# Pseudomonas putida Ribonuclease D (rnd) [Q88E75]

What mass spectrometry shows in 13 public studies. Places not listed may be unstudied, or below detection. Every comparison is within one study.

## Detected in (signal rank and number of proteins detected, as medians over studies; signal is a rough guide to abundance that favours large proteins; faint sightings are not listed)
- cultured cells; #1000 of 2100 (13 studies, middle half 990 to 1200)

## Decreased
- acetate vs glucose as carbon source — Pseudomonas putida KT2440 wild-type strain cultures — 2.8× (n=3)
- 50 uM PQQ vs DMSO, start-phase culture — Pseudomonas putida KT2440 cells — 1.8× (n=4)